== Culture medium of mouse CD8+ T cells 10 hours after activation compared with cell-free medium ==

Mouse OT-I CD8+ T cells were activated with anti-CD3 and anti-CD28 antibodies, which trigger T cell receptor signalling and co-stimulation. After 10 hours their medium was compared with medium incubated for the same time without cells. At this early point the cells are switching on glycolysis and growth but have not yet begun to divide.

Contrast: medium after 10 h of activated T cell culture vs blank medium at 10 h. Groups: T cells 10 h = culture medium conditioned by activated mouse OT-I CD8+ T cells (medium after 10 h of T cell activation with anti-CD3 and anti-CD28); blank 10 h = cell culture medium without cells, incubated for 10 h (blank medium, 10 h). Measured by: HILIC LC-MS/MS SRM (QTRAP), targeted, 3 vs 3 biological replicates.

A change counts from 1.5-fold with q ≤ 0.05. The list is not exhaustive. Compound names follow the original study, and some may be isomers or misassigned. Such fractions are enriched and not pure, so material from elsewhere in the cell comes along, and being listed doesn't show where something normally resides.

Of 166 compounds tested, 7 were higher and 6 lower in “T cells 10 h” than in “blank 10 h”.

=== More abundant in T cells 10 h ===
Molecule	Factor	Replicates agreeing	q
Pyruvic acid	4.4-fold	3/3	8e-07
5'-Methylthioadenosine	2.9-fold	3/3	0.003
GMP	2.5-fold	3/3	0.0003
Adenosine	2.3-fold	3/3	0.005
Cholesterol sulfate	2.2-fold	3/3	0.003
Carbamoyl phosphate	2-fold	3/3	0.003
Deoxyinosine	1.7-fold	3/3	0.05

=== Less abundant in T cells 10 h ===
Compound	Factor	Replicates agreeing	q
Acadesine	2.2-fold	3/3	0.01
Methionine sulfoxide	2-fold	3/3	0.0002
ADP	1.7-fold	3/3	0.005
dGDP	1.6-fold	3/3	0.006
Xanthurenic acid	1.6-fold	3/3	0.006
Methylmalonic acid	1.5-fold	3/3	0.005

Pyruvate shows the largest rise, in line with the early increase in glycolysis that follows T cell activation. 5'-Methylthioadenosine and adenosine also increase, while acadesine and methionine sulfoxide are lower than in cell-free medium. Overall the medium has changed little at this stage.